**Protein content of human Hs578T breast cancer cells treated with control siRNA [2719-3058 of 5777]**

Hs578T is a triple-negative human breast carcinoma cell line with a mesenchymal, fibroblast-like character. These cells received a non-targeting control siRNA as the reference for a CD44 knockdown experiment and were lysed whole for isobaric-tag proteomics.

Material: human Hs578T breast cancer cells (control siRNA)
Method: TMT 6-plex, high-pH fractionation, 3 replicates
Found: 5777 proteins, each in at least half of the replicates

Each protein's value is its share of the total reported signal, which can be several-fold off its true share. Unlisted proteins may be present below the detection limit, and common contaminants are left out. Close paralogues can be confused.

E3 ubiquitin-protein ligase MYCBP2 (MYCBP2): 53 ppm; Kinesin-like protein KIF2C (KIF2C): 53 ppm; Serine/threonine-protein kinase PAK 4 (PAK4): 53 ppm; Msx2-interacting protein (SPEN): 53 ppm; BUB3-interacting and GLEBS motif-containing protein ZNF207 (ZNF207): 53 ppm; 26S proteasome non-ATPase regulatory subunit 7 (PSMD7): 53 ppm; DNA-directed RNA polymerases I, II, and III subunit RPABC3 (POLR2H): 53 ppm; Cleavage and polyadenylation specificity factor subunit 2 (CPSF2): 53 ppm; Nicotinamide/nicotinic acid mononucleotide adenylyltransferase 1 (NMNAT1): 53 ppm; Dehydrogenase/reductase SDR family member 1 (DHRS1): 53 ppm; Cytochrome c oxidase assembly factor 7 (COA7): 53 ppm; Cytotoxic granule associated RNA binding protein TIA1 (TIA1): 53 ppm; Adenosine kinase (ADK): 53 ppm; WASH complex subunit 7 (KIAA1033): 53 ppm; Nesprin-2 (SYNE2): 53 ppm; Zinc finger protein 800 (ZNF800): 53 ppm; Serine-protein kinase ATM (ATM): 53 ppm; Clustered mitochondria protein homolog (CLUH): 53 ppm; Chondroitin sulfate synthase 1 (CHSY1): 53 ppm; Retinoic acid receptor RXR-beta (RXRB): 53 ppm; Myotrophin (MTPN): 53 ppm; Receptor-type tyrosine-protein phosphatase gamma (PTPRG): 53 ppm; Vitamin K epoxide reductase complex subunit 1-like protein 1 (VKORC1L1): 53 ppm; Hydroxymethylglutaryl-CoA synthase, cytoplasmic (HMGCS1): 52 ppm.
Protein HTATIP2 (HTATIP2): 52 ppm; RNA-binding protein 5 (RBM5): 52 ppm; Armadillo repeat-containing X-linked protein 3 (ARMCX3): 52 ppm; Rab-like protein 3 (RABL3): 52 ppm; ADP-ribosylation factor-like protein 6-interacting protein 4 (ARL6IP4): 52 ppm; Mineralization regulator ANKH (ANKH): 52 ppm; Mammalian ependymin-related protein 1 (EPDR1): 52 ppm; Transmembrane protein 179B (TMEM179B): 52 ppm; Outer mitochondrial transmembrane helix translocase (ATAD1): 52 ppm; Phosphoribosyl pyrophosphate synthase-associated protein 2 (PRPSAP2): 52 ppm; Plexin-D1 (PLXND1): 52 ppm; M-phase phosphoprotein 6 (MPHOSPH6): 52 ppm; Sequestosome-1 (SQSTM1): 52 ppm; Ran-binding protein 3 (RANBP3): 52 ppm; Mitochondrial outer membrane protein SLC25A46 (SLC25A46): 52 ppm; SPRY domain-containing protein 4 (SPRYD4): 52 ppm; [Pyruvate dehydrogenase [acetyl-transferring]]-phosphatase 1, mitochondrial (PDP1): 52 ppm; E3 ubiquitin-protein ligase UHRF2 (UHRF2): 52 ppm; PHD finger protein 6 (PHF6): 52 ppm; Protein tweety homolog 3 (TTYH3): 52 ppm; Podocalyxin (PODXL): 52 ppm; Methionine adenosyltransferase 2 subunit beta (MAT2B): 52 ppm; Secretory carrier-associated membrane protein 2 (SCAMP2): 52 ppm; E3 ubiquitin-protein ligase RING1 (RING1): 52 ppm.
Tumor protein p53-inducible protein 11 (TP53I11): 52 ppm; Enoyl-[acyl-carrier-protein] reductase, mitochondrial (MECR): 52 ppm; Surfeit locus protein 4 (SURF4): 52 ppm; RNA polymerase II-associated protein 3 (RPAP3): 52 ppm; Integrin alpha-1 (ITGA1): 52 ppm; Borealin (CDCA8): 52 ppm; Flavin reductase (NADPH) (BLVRB): 52 ppm; ER membrane protein complex subunit 8 (EMC8): 51 ppm; Exocyst complex component 7 (EXOC7): 51 ppm; Replication factor C subunit 3 (RFC3): 51 ppm; Dehydrogenase/reductase SDR family member 7B (DHRS7B): 51 ppm; Phosphatidylinositol-3,5-bisphosphate 3-phosphatase MTMR2 (MTMR2): 51 ppm; Mitochondrial import inner membrane translocase subunit Tim23 (TIMM23): 51 ppm; Leydig cell tumor 10 kDa protein homolog (C19orf53): 51 ppm; mRNA cap guanine-N(7) methyltransferase (RNMT): 51 ppm; Acyl-CoA dehydrogenase family member 11 (ACAD11): 51 ppm; Dr1-associated corepressor (DRAP1): 51 ppm; Proton-coupled zinc antiporter SLC30A1 (SLC30A1): 51 ppm; Retinoid-inducible serine carboxypeptidase (SCPEP1): 51 ppm; Ras-related protein Rab-8B (RAB8B): 51 ppm; Serine/threonine-protein kinase WNK1 (WNK1): 51 ppm; Putative RNA-binding protein 15B (RBM15B): 51 ppm; Chondroitin sulfate synthase 2 (CHPF): 51 ppm; DNA polymerase epsilon subunit 3 (POLE3): 51 ppm.
Prolyl endopeptidase-like (PREPL): 51 ppm; Lysine-specific histone demethylase 1A (KDM1A): 51 ppm; NADH dehydrogenase [ubiquinone] 1 alpha subcomplex subunit 8 (NDUFA8): 51 ppm; Band 4.1-like protein 1 (EPB41L1): 51 ppm; Fos-related antigen 2 (FOSL2): 51 ppm; REST corepressor 1 (RCOR1): 51 ppm; M-phase phosphoprotein 8 (MPHOSPH8): 51 ppm; RUN and FYVE domain-containing protein 1 (RUFY1): 51 ppm; Exosome complex component RRP42 (EXOSC7): 51 ppm; COP9 signalosome complex subunit 7a (COPS7A): 51 ppm; Golgi SNAP receptor complex member 1 (GOSR1): 51 ppm; Leucine-rich repeat flightless-interacting protein 1 (LRRFIP1): 51 ppm; Complex I intermediate-associated protein 30, mitochondrial (NDUFAF1): 51 ppm; Golgin subfamily A member 7 (GOLGA7): 50 ppm; Cysteine and glycine-rich protein 2 (CSRP2): 50 ppm; Intersectin-1 (ITSN1): 50 ppm; Fatty acyl-CoA reductase 1 (FAR1): 50 ppm; Transcription initiation factor IIE subunit beta (GTF2E2): 50 ppm; ADP/ATP translocase 1 (SLC25A4): 50 ppm; Armadillo repeat-containing X-linked protein 1 (ARMCX1): 50 ppm; Transmembrane protein 65 (TMEM65): 50 ppm; Microsomal glutathione S-transferase 3 (MGST3): 50 ppm; U6 snRNA-associated Sm-like protein LSm8 (LSM8): 50 ppm; Protein APCDD1-like (APCDD1L): 50 ppm.
Angiomotin-like protein 1 (AMOTL1): 50 ppm; Ribonuclease P protein subunit p30 (RPP30): 50 ppm; Immunoglobulin superfamily member 8 (IGSF8): 50 ppm; Spartin (SPART): 50 ppm; NADH dehydrogenase [ubiquinone] 1 alpha subcomplex subunit 7 (NDUFA7): 50 ppm; tRNA (guanine(6)-N(2))-methyltransferase THUMP3 (THUMPD3): 50 ppm; COUP transcription factor 2 (NR2F2): 50 ppm; Rho guanine nucleotide exchange factor 40 (ARHGEF40): 50 ppm; Transmembrane glycoprotein NMB (GPNMB): 50 ppm; UPF0488 protein C8orf33 (C8orf33): 50 ppm; UBX domain-containing protein 1 (UBXN1): 50 ppm; Overexpressed in colon carcinoma 1 protein (C12orf75): 50 ppm; Microtubule cross-linking factor 1 (MTCL1): 50 ppm; Large ribosomal subunit protein bL21m (MRPL21): 50 ppm; Enhancer of mRNA-decapping protein 3 (EDC3): 50 ppm; Syndecan-4 (SDC4): 50 ppm; Trafficking protein particle complex subunit 3 (TRAPPC3): 50 ppm; Urokinase plasminogen activator surface receptor (PLAUR): 50 ppm; Peptidyl-prolyl cis-trans isomerase D (PPID): 50 ppm; Cdc42-interacting protein 4 (TRIP10): 50 ppm; Threonine--tRNA ligase, mitochondrial (TARS2): 50 ppm; Exosome complex exonuclease RRP44 (DIS3): 50 ppm; V-type proton ATPase subunit D (ATP6V1D): 50 ppm; Sorting nexin-8 (SNX8): 50 ppm.
Zinc finger protein-like 1 (ZFPL1): 50 ppm; Exocyst complex component 8 (EXOC8): 50 ppm; Calcium load-activated calcium channel (TMCO1): 49 ppm; Protein COMMD3-BMI1 (COMMD3-BMI1): 49 ppm; Active breakpoint cluster region-related protein (ABR): 49 ppm; Syntaxin-binding protein 1 (STXBP1): 49 ppm; Forkhead box protein K1 (FOXK1): 49 ppm; Gamma-glutamylcyclotransferase (GGCT): 49 ppm; Deubiquitinating protein VCPIP1 (VCPIP1): 49 ppm; Putative GTP-binding protein 6 (GTPBP6): 49 ppm; Collagen alpha-1(IV) chain (COL4A1): 49 ppm; Integrin-linked kinase-associated serine/threonine phosphatase 2C (ILKAP): 49 ppm; Attractin (ATRN): 49 ppm; Replication protein A 32 kDa subunit (RPA2): 49 ppm; SWI/SNF related, matrix associated, actin dependent regulator of chromatin, subfamily b, member 1, isoform CRA_c (SMARCB1): 49 ppm; Dual specificity mitogen-activated protein kinase kinase 3 (MAP2K3): 49 ppm; 1-phosphatidylinositol 4,5-bisphosphate phosphodiesterase beta-1 (PLCB1): 49 ppm; Calponin-1 (CNN1): 49 ppm; DnaJ homolog subfamily C member 1 (DNAJC1): 49 ppm; Calcium-binding protein 39 (CAB39): 49 ppm; Volume-regulated anion channel subunit LRRC8E (LRRC8E): 49 ppm; Galectin-8 (LGALS8): 49 ppm; Ras-related protein Rab-5A (RAB5A): 49 ppm; NADH dehydrogenase [ubiquinone] 1 alpha subcomplex assembly factor 3 (NDUFAF3): 49 ppm.
Pericentrin (PCNT): 49 ppm; Cyclin-dependent kinase 13 (CDK13): 49 ppm; Optic atrophy 3 protein (OPA3): 49 ppm; DnaJ (Hsp40) homolog, subfamily B, member 12, isoform CRA_c (DNAJB12): 49 ppm; Ras-related protein Rab-9A (RAB9A): 49 ppm; DNA polymerase subunit gamma-1 (POLG): 49 ppm; PRKC apoptosis WT1 regulator protein (PAWR): 49 ppm; BRCA2 and CDKN1A-interacting protein (BCCIP): 49 ppm; Cystine/glutamate transporter (SLC7A11): 49 ppm; Coiled-coil and C2 domain-containing protein 1B (CC2D1B): 49 ppm; Regulation of nuclear pre-mRNA domain-containing protein 2 (RPRD2): 48 ppm; Succinate-semialdehyde dehydrogenase, mitochondrial (ALDH5A1): 48 ppm; U3 small nucleolar ribonucleoprotein protein IMP4 (IMP4): 48 ppm; Huntingtin (HTT): 48 ppm; Torsin-1A (TOR1A): 48 ppm; Inactive tyrosine-protein kinase PEAK1 (PEAK1): 48 ppm; Intermembrane lipid transfer protein VPS13A (VPS13A): 48 ppm; Cyclin-dependent kinase 4 inhibitor C (CDKN2C): 48 ppm; Immunity-related GTPase family Q protein (IRGQ): 48 ppm; Telomerase RNA component interacting RNase (TRIR): 48 ppm; Signal-induced proliferation-associated 1-like protein 1 (SIPA1L1): 48 ppm; Phosphatidylinositol 5-phosphate 4-kinase type-2 gamma (PIP4K2C): 48 ppm; BAG family molecular chaperone regulator 5 (BAG5): 48 ppm; Tyrosine-protein phosphatase non-receptor type 12 (PTPN12): 48 ppm.
Iron-sulfur cluster co-chaperone protein HscB (HSCB): 48 ppm; Vacuolar protein sorting-associated protein VTA1 homolog (VTA1): 48 ppm; Polynucleotide 5'-hydroxyl-kinase NOL9 (NOL9): 48 ppm; Transmembrane emp24 domain-containing protein 3 (TMED3): 48 ppm; Uroporphyrinogen decarboxylase (UROD): 48 ppm; MAP/microtubule affinity-regulating kinase 3 (MARK3): 48 ppm; Zinc transporter 7 (SLC30A7): 48 ppm; Protein odr-4 homolog (ODR4): 48 ppm; Density-regulated protein (DENR): 48 ppm; V-type proton ATPase subunit F (ATP6V1F): 48 ppm; Heme A synthase COX15 (COX15): 48 ppm; Nuclear valosin-containing protein-like (NVL): 48 ppm; Nucleotide exchange factor SIL1 (SIL1): 48 ppm; Lon protease homolog 2, peroxisomal (LONP2): 48 ppm; CD2 antigen cytoplasmic tail-binding protein 2 (CD2BP2): 48 ppm; Diacylglycerol O-acyltransferase 1 (DGAT1): 48 ppm; Frizzled-6 (FZD6): 48 ppm; Zinc finger C2HC domain-containing protein 1A (ZC2HC1A): 48 ppm; Coiled-coil domain-containing protein 22 (CCDC22): 47 ppm; Coiled-coil domain-containing protein 9 (CCDC9): 47 ppm; Programmed cell death protein 10 (PDCD10): 47 ppm; L-xylulose reductase (DCXR): 47 ppm; Echinoderm microtubule-associated protein-like 2 (EML2): 47 ppm; Sorting nexin-17 (SNX17): 47 ppm.
DNA excision repair protein ERCC-6 (ERCC6): 47 ppm; Charged multivesicular body protein 1a (CHMP1A): 47 ppm; Tubulin-specific chaperone D (TBCD): 47 ppm; Gamma-adducin (ADD3): 47 ppm; Visinin-like protein 1 (VSNL1): 47 ppm; Uncharacterized protein KIAA2013 (KIAA2013): 47 ppm; NADH dehydrogenase [ubiquinone] 1 beta subcomplex subunit 5, mitochondrial (NDUFB5): 47 ppm; A-kinase anchor protein 13 (AKAP13): 47 ppm; Pre-mRNA-splicing factor CWC22 homolog (CWC22): 47 ppm; Armadillo repeat-containing protein 10 (ARMC10): 47 ppm; Dynactin subunit 4 (DCTN4): 47 ppm; Phosphopentomutase (PGM2): 47 ppm; Insulin-like growth factor-binding protein 3 (IGFBP3): 47 ppm; Inositol polyphosphate 5-phosphatase OCRL (OCRL): 47 ppm; Phosphoglycerate kinase 2 (PGK2): 47 ppm; N-acetylgalactosamine-6-sulfatase (GALNS): 47 ppm; Alpha-(1,6)-fucosyltransferase (FUT8): 47 ppm; Elongation factor-like GTPase 1 (EFL1): 47 ppm; Phospholipid scramblase 1 (PLSCR1): 47 ppm; SH2 domain-containing protein 4A (SH2D4A): 47 ppm; Protein FAM210A (FAM210A): 47 ppm; rRNA-processing protein UTP23 homolog (UTP23): 47 ppm; RNA-binding protein 34 (RBM34): 47 ppm; Exosome complex component RRP45 (EXOSC9): 47 ppm.
Histone H1.1 (H1-1): 47 ppm; Sorting nexin-27 (SNX27): 47 ppm; Deoxyribonuclease-2-alpha (DNASE2): 46 ppm; D-aminoacyl-tRNA deacylase 1 (DTD1): 46 ppm; Sorting nexin-4 (SNX4): 46 ppm; UV excision repair protein RAD23 homolog A (RAD23A): 46 ppm; Beta-1,4-glucuronyltransferase 1 (B4GAT1): 46 ppm; Anion exchange protein 2 (SLC4A2): 46 ppm; Secretory carrier-associated membrane protein 4 (SCAMP4): 46 ppm; DIS3-like exonuclease 2 (DIS3L2): 46 ppm; YTH domain-containing protein 1 (YTHDC1): 46 ppm; Zinc finger protein 512 (ZNF512): 46 ppm; Striatin-3 (STRN3): 46 ppm; CAP-Gly domain-containing linker protein 2 (CLIP2): 46 ppm; U6 snRNA-associated Sm-like protein LSm6 (LSM6): 46 ppm; Activating signal cointegrator 1 (TRIP4): 46 ppm; Chromosome-associated kinesin KIF4A (KIF4A): 46 ppm; Cadherin-11 (CDH11): 46 ppm; Guanine nucleotide-binding protein subunit beta-4 (GNB4): 46 ppm; Chromodomain-helicase-DNA-binding protein 3 (CHD3): 46 ppm; Inactive hydroxysteroid dehydrogenase-like protein 1 (HSDL1): 46 ppm; Protein lifeguard 3 (TMBIM1): 46 ppm; SAP30-binding protein (SAP30BP): 46 ppm; Sickle tail protein homolog (KIAA1217): 46 ppm.
Large ribosomal subunit protein bL27m (MRPL27): 46 ppm; Phosphatidylinositol 4-kinase alpha (PI4KA): 45 ppm; STE20/SPS1-related proline-alanine-rich protein kinase (STK39): 45 ppm; Schlafen family member 5 (SLFN5): 45 ppm; RB1-inducible coiled-coil protein 1 (RB1CC1): 45 ppm; Neuroguidin (NGDN): 45 ppm; Ubiquitin-conjugating enzyme E2 K (UBE2K): 45 ppm; Protein CDV3 homolog (CDV3): 45 ppm; Syntaxin-8 (STX8): 45 ppm; Nuclear envelope pore membrane protein POM 121C (POM121C): 45 ppm; Adapter molecule crk (CRK): 45 ppm; Calcium-activated potassium channel subunit alpha-1 (KCNMA1): 45 ppm; Chitobiosyldiphosphodolichol beta-mannosyltransferase (ALG1): 45 ppm; TBC1 domain family member 23 (TBC1D23): 45 ppm; Glycogen debranching enzyme (AGL): 45 ppm; Nucleolysin TIAR (TIAL1): 45 ppm; Microtubule-associated protein 1 light chain 3 beta 2 (MAP1LC3B2): 45 ppm; Protein RER1 (RER1): 45 ppm; E3 ubiquitin-protein ligase TRIM47 (TRIM47): 45 ppm; Nuclear inhibitor of protein phosphatase 1 (PPP1R8): 45 ppm; Elongin-A (ELOA): 45 ppm; PAX3- and PAX7-binding protein 1 (PAXBP1): 45 ppm; Large ribosomal subunit protein mL55 (MRPL55): 45 ppm; Synaptojanin-2 (SYNJ2): 45 ppm.
Spliceosome-associated protein CWC27 homolog (CWC27): 45 ppm; Asparaginyl-tRNA synthetase (NARS2): 45 ppm; Nuclear transport factor 2 (NUTF2): 45 ppm; Cyclin-dependent kinase 2-associated protein 1 (CDK2AP1): 45 ppm; Ras-related protein Rab-5B (RAB5B): 45 ppm; Serine/threonine-protein phosphatase 1 regulatory subunit 10 (PPP1R10): 44 ppm; Craniofacial development protein 1 (CFDP1): 44 ppm; Tripartite motif-containing protein 5 (TRIM5): 44 ppm; Activity-dependent neuroprotector homeobox protein (ADNP): 44 ppm; Ephrin-B1 (EFNB1): 44 ppm; Interleukin-1 receptor accessory protein (IL1RAP): 44 ppm; Protein LSM12 (LSM12): 44 ppm; Protein-lysine 6-oxidase (LOX): 44 ppm; Protein SCO2 homolog, mitochondrial (SCO2): 44 ppm; Lipid droplet assembly factor 1 (LDAF1): 44 ppm; General transcription factor IIH subunit 3 (GTF2H3): 44 ppm; Centrin-2 (CETN2): 44 ppm; Inositol 1,4,5-trisphosphate-gated calcium channel ITPR1 (ITPR1): 44 ppm; Pre-mRNA 3'-end-processing factor FIP1 (FIP1L1): 44 ppm; Ubiquitin carboxyl-terminal hydrolase 48 (USP48): 44 ppm; Retinoblastoma-associated protein (RB1): 44 ppm; Exocyst complex component 5 (EXOC5): 44 ppm; FAS-associated factor 1 (FAF1): 44 ppm; Ectonucleotide pyrophosphatase/phosphodiesterase family member 1 (ENPP1): 44 ppm.
Guanine nucleotide-binding protein G(i) subunit alpha-1 (GNAI1): 44 ppm; GTPase HRas (HRAS): 44 ppm; Protein HGH1 homolog (HGH1): 44 ppm; NADH dehydrogenase [ubiquinone] 1 alpha subcomplex subunit 12 (NDUFA12): 44 ppm; Dihydropteridine reductase (QDPR): 44 ppm; Ras-related protein Rab-3D (RAB3D): 44 ppm; Ethylmalonyl-CoA decarboxylase (ECHDC1): 44 ppm; tRNA N6-adenosine threonylcarbamoyltransferase, mitochondrial (OSGEPL1): 44 ppm; HEAT repeat-containing protein 3 (HEATR3): 44 ppm; Translation machinery-associated protein 16 (TMA16): 44 ppm; Nucleoporin Nup43 (NUP43): 44 ppm; F-BAR domain only protein 2 (FCHO2): 44 ppm; Solute carrier family 35 member E1 (SLC35E1): 44 ppm; Protein LSM14 homolog B (LSM14B): 43 ppm; Abl interactor 1 (ABI1): 43 ppm; DCN1-like protein 1 (DCUN1D1): 43 ppm; Deoxynucleotidyltransferase terminal-interacting protein 1 (DNTTIP1): 43 ppm; Rab GTPase-binding effector protein 2 (RABEP2): 43 ppm; Protein mono-ADP-ribosyltransferase PARP14 (PARP14): 43 ppm; Nodal modulator 1 (NOMO1): 43 ppm; Exosome complex component RRP40 (EXOSC3): 43 ppm; Calsyntenin-1 (CLSTN1): 43 ppm; NF-kappa-B essential modulator (IKBKG): 43 ppm; Acyl-coenzyme A thioesterase 8 (ACOT8): 43 ppm.
Peptidyl-prolyl cis-trans isomerase NIMA-interacting 4 (PIN4): 43 ppm; Armadillo repeat-containing protein 1 (ARMC1): 43 ppm; Chromodomain-helicase-DNA-binding protein 1 (CHD1): 43 ppm; Charged multivesicular body protein 2b (CHMP2B): 43 ppm; CD82 antigen (CD82): 43 ppm; Serine/arginine-rich splicing factor 4 (SRSF4): 43 ppm; Rho GTPase-activating protein 18 (ARHGAP18): 43 ppm; E3 SUMO-protein ligase NSE2 (NSMCE2): 43 ppm; Proteasome subunit beta type-2 (PSMB2): 42 ppm; Soluble calcium-activated nucleotidase 1 (CANT1): 42 ppm; VPS10 domain-containing receptor SorCS2 (SORCS2): 42 ppm; Thioredoxin domain-containing protein 12 (TXNDC12): 42 ppm; Germinal-center associated nuclear protein (MCM3AP): 42 ppm; Integrator complex subunit 3 (INTS3): 42 ppm; Ubiquitin-like domain-containing CTD phosphatase 1 (UBLCP1): 42 ppm; Probable bifunctional dTTP/UTP pyrophosphatase/methyltransferase protein (ASMTL): 42 ppm; UDP-N-acetylglucosamine--dolichyl-phosphate N-acetylglucosaminephosphotransferase (DPAGT1): 42 ppm; Thymidine phosphorylase (TYMP): 42 ppm; Protein STX16-NPEPL1 (STX16-NPEPL1): 42 ppm; DnaJ homolog subfamily C member 25 (DNAJC25): 42 ppm; Bax inhibitor 1 (TMBIM6): 42 ppm; LisH domain-containing protein ARMC9 (ARMC9): 42 ppm; Fatty acid desaturase 3 (FADS3): 42 ppm; Tyrosine-protein kinase Lyn (LYN): 42 ppm.
3-keto-steroid reductase/17-beta-hydroxysteroid dehydrogenase 7 (HSD17B7): 42 ppm; Charged multivesicular body protein 2a (CHMP2A): 42 ppm; F-actin-uncapping protein LRRC16A (CARMIL1): 42 ppm; SWI/SNF-related matrix-associated actin-dependent regulator of chromatin subfamily D member 1 (SMARCD1): 42 ppm.